## Secondary metabolites of the cystic fibrosis isolate Pseudomonas aeruginosa SH2D in artificial sputum medium

SH2D is a Pseudomonas aeruginosa isolate taken from cystic fibrosis sputum during a transient co-infection with Burkholderia cenocepacia. It was grown statically for 48 hours in SCFM2, a synthetic sputum medium supplemented with mucin and DNA. Culture extracts were analysed by reverse-phase LC-MS/MS, and compounds were named by matching their fragment spectra to reference libraries.

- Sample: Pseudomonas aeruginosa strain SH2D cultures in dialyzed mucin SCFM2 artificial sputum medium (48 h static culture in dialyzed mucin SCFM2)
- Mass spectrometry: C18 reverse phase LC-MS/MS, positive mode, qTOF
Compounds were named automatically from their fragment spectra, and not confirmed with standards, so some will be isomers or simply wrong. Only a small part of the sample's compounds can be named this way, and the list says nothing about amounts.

- Dihydroaeruginoic acid
- HHQ
- Pyocyanin

Three families of P. aeruginosa metabolites appear: dihydroaeruginoic acid, an intermediate in the biosynthesis of the siderophore pyochelin; the alkylquinolone signal HHQ; and the phenazine pyocyanin. Detection here rests on library matching, so a compound that is not listed may still be present.